eprs1 (bifunctional glutamate/proline--tRNA ligase isoform X2) in Xenopus tropicalis

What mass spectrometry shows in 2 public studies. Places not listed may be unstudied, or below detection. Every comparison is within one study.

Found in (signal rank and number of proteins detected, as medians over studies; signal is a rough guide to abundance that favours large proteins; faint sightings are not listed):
- toe tip with claw [rank 330 of 2100 (1 study)]
- back skin [rank 380 of 2100 (1 study)]
- toe tip [rank 570 of 2300 (1 study)]

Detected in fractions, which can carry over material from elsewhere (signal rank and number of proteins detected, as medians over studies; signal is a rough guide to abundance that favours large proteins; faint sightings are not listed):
- skin, stratum corneum [rank 140 of 1200 (1 study)]

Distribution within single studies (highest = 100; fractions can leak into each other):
- toe tip with claw 100, back skin 80, toe tip 39

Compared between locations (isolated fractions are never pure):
- clawless outer toe tips vs back skin, in Xenopus tropicalis: 2x lower (n=3)